H2AC14, Histone H2A type 1-J in Homo sapiens

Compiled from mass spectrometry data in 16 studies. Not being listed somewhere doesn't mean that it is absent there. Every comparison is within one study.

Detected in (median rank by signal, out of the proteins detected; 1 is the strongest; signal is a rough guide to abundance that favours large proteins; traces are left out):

  BE(2)-C cells: no. 2 of 7400 (1 study)
  pancreatic cancer cells: no. 12 of 4000 (1 study)
  tumor pericytes: no. 19 of 5600 (1 study)
  BeWo b30 cells: no. 160 of 4000 (1 study)
  MCF7-TR cells: no. 160 of 1300 (1 study)
  1321N1 cells: no. 760 of 11000 (1 study)
  hair shaft: no. 280 of 440 (1 study)
  Huh7 cells: no. 1300 of 4400 (3 studies, 10 to 6600)
  ventricular zone: no. 1600 of 2600 (1 study)
  pleura: no. 3400 of 5500 (1 study)
  MDA-MB-468 cells: no. 5400 of 11000 (1 study)
  SK-MEL-28 cells: no. 5900 of 11000 (1 study)
  LS180 cells: no. 7000 of 11000 (1 study)

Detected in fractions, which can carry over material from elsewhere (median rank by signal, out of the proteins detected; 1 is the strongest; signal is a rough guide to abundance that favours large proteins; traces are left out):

  breast cancer bone metastatic cells, Dact1 condensates: no. 7 of 1100 (1 study)
  16HBE14o- cells, extracellular vesicles: no. 7 of 830 (1 study)
  mesenchymal stem cells, culture medium: no. 170 of 950 (1 study)

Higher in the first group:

  human Ff-I01 iPSCs differentiated into hepatocyte-like cells in 2D culture; day 11 of differentiation vs day 0 iPSCs: 1.5× (n=3)

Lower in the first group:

  human Ff-I01 iPSCs differentiated into hepatocyte-like cells in 2D culture; day 21 of differentiation vs day 0 iPSCs: 1.9× (n=3)

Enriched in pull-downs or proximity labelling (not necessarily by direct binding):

  streptavidin pull-downs from patient-derived glioblastoma culture U3017MG; surface-biotinylated capture vs control capture, hypoxia: quantified only in Surface hypoxia (n=3)